## PE 39:3

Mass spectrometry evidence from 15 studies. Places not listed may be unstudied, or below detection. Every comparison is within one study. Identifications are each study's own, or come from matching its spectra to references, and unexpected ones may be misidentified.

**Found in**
* liver (Mus musculus) — 3 studies
* Huh-7 Lok cells (Homo sapiens) — 2 studies
* Huh7 cells (Homo sapiens) — 1 study
* GSC 8-11 cells (Homo sapiens) — 1 study
* prostate (Homo sapiens) — 1 study
* frontal cortex (Homo sapiens) — 1 study
* RCC4 cells (Homo sapiens) — 1 study
* adrenal gland (Mus musculus) — 1 study
* epididymal adipose tissue (Mus musculus) — 1 study
* kidney (Mus musculus) — 1 study
* mPDAC1 cells (Mus musculus) — 1 study
* pancreatic cancer cells (Mus musculus) — 1 study
* feces (Mus musculus) — 1 study
* distal colon (Rattus norvegicus) — 1 study

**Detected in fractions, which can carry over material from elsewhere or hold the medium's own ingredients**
* frontal cortex, extracellular vesicles (Homo sapiens) — 1 study

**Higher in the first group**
* KrasG12D; Trp53-null mouse pancreatic ductal adenocarcinoma cells (mPDAC1) cultured in RPMI-1640 | lipid-depleted vs lipid-replete serum, in RPMI | 1.8× (n=3)